== Zea mays Shikimate O-hydroxycinnamoyltransferase (LOC100194386) ==

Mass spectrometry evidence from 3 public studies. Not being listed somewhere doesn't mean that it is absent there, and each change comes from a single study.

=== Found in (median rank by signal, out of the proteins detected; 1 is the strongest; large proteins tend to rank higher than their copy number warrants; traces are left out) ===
  root (Zea mays with Herbaspirillum seropedicae)	no. 600 of 1000 (1 study)
  root	no. 800 of 1600 (2 studies, 340 to 1300)

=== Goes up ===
  roots of maize seedlings (var. Dekalb 7815) grown in CaCl2 solution | Herbaspirillum seropedicae HRC54 inoculation vs uninoculated | 2.2x (n=3)

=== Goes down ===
  leaves of popcorn maize seedlings of the osmotic-sensitive inbred line 1877-3 | PEG osmotic stress vs control in sensitive line | 3.1x (n=3)